## XELAEV_18031001mg – 3-hydroxyisobutyrate dehydrogenase in Xenopus laevis

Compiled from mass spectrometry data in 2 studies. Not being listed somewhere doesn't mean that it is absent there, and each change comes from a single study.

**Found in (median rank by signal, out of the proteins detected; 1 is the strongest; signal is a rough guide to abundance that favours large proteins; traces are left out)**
- oocytes — no. 430 of 5100 (1 study)
- D11 blastomere — no. 150 of 430 (1 study)

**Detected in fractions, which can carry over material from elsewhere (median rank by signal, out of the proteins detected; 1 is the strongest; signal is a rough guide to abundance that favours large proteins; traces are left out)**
- D11 blastomere, aspirated subcellular portion — no. 240 of 1200 (1 study)